## Oryza sativa Os05g0103100 – Os05g0103100 protein

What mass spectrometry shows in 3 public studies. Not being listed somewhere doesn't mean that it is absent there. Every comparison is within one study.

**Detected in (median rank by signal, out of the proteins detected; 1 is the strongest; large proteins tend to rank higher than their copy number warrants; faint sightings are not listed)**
• leaf	#2600 of 7700 (2 studies, 2500 to 2700)
• shoot	#2500 of 4300 (1 study)
• shoot (Oryza sativa with Rhizoctonia solani)	#2500 of 4300 (1 study)

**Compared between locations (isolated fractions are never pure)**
• seed vs leaf — Oryza sativa — 7.7-fold higher (n=3)